## TBC1D12, TBC1 domain family member 12 in Homo sapiens [O60347]

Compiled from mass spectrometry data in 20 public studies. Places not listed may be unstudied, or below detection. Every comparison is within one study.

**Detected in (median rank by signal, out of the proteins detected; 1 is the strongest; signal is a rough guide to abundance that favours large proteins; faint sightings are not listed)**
fibroblasts (Homo sapiens with Human betaherpesvirus 5) [#3600 of 6900 (1 study)]
MDA-MB-231 cells [#3600 of 6400 (3 studies, 3100 to 6200)]
fibroblasts [#4300 of 6800 (1 study)]
MIA PaCa-2 cells [#5200 of 8600 (1 study)]
cancer cell lines [#4900 of 7300 (1 study)]
SW1463 cells [#5700 of 8600 (1 study)]
HEK293 cells [#5800 of 8700 (1 study)]
kidney tubular epithelial cells [#6400 of 9200 (1 study)]

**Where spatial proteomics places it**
nucleus (UniProt gives endosome) [NCI-H1975 cells, NCI-H2009 cells]

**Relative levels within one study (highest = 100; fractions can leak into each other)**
T47D cells 100, HCC1419 cells 91, CAL-51 cells 88, HCC1143 cells 74, down to SUM149PT cells 51
COG-LL-356h cells 100, RCH-ACV cells 72, CCRF-HSB-2 cells 9, BE-13 cells 9, down to MOLT-17 cells 5

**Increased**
TGS1 knockdown vs control shRNA, in human acute myeloid leukaemia cells: 1.5x (n=3)
SARS-CoV-2 infection (24 h) vs mock, in human Calu-3 cells: 1.3x (n=3)
Ngn2-induced neurons (18 days) vs hiPSCs, in human hiPSC-derived Ngn2-induced neurons vs human hiPSCs: 5.9x (n=2)
day 4 vs day 0 of neuronal differentiation, in H9 human embryonic stem cells differentiating into induced neurons by NGN2 induction: 1.5x (n=2)
day 6 vs day 0 of neuronal differentiation, in H9 human embryonic stem cells differentiating into induced neurons by NGN2 induction: 1.7x (n=2)
day 8 vs day 0 of neuronal differentiation, in H9 human embryonic stem cells differentiating into induced neurons by NGN2 induction: 1.4x (n=2)
day 10 vs day 0 of neuronal differentiation, in H9 human embryonic stem cells differentiating into induced neurons by NGN2 induction: 1.7x (n=2)
day 12 vs day 0 of neuronal differentiation, in H9 human embryonic stem cells differentiating into induced neurons by NGN2 induction: 1.8x (n=2)
day 11 of differentiation vs day 0 iPSCs, in human Ff-I01 iPSCs differentiated into hepatocyte-like cells in 2D culture: 3.7x (n=3)
day 13 of differentiation vs day 0 iPSCs, in human Ff-I01 iPSCs differentiated into hepatocyte-like cells in 2D culture: 5.6x (n=3)
day 17 of differentiation vs day 0 iPSCs, in human Ff-I01 iPSCs differentiated into hepatocyte-like cells in 2D culture: 6.2x (n=2)
day 21 of differentiation vs day 0 iPSCs, in human Ff-I01 iPSCs differentiated into hepatocyte-like cells in 2D culture: 4x (n=3)
day 3 vs day 0 of neuronal induction, 2D culture, in human ReNcell neural stem cells differentiated into neurons: 1.4x (n=2)
day 18 vs day 0 of neuronal induction, 2D culture, in human ReNcell neural stem cells differentiated into neurons: 1.3x (n=2)

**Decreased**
MG132 vs DMSO in complete medium, in human HEK293T cells: 1.8x (n=4)
MG132 vs DMSO in cysteine-free medium, in human HEK293T cells: 1.5x (n=4)
STARD7 shRNA knockdown vs control shRNA, in human MCF7 breast cancer cells: 1.5x (n=3)

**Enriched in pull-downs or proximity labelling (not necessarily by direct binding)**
wild-type KRAS PhastID pull-down vs no-bait control, in PhastID proximity-labeling streptavidin pull-downs from human A549 cells: 72x (n=3)
KRAS G12C PhastID pull-down vs no-bait control, in PhastID proximity-labeling streptavidin pull-downs from human A549 cells: 53x (n=3)
KRAS G12D PhastID pull-down vs no-bait control, in PhastID proximity-labeling streptavidin pull-downs from human A549 cells: 49x (n=3)
KRAS G12V PhastID pull-down vs no-bait control, in PhastID proximity-labeling streptavidin pull-downs from human A549 cells: 32x (n=3)